SLC11A2 – SLC11A2 protein, Bos taurus [A7MBI9]

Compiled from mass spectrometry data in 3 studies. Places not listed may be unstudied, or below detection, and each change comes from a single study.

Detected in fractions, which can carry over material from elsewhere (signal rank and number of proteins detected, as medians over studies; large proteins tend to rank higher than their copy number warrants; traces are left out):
  uterine fluid, extracellular vesicles; rank 57 of 2100 (1 study)
  milk, extracellular vesicles; rank 83 of 500 (1 study)
  seminal plasma, extracellular vesicles; rank 220 of 1800 (1 study)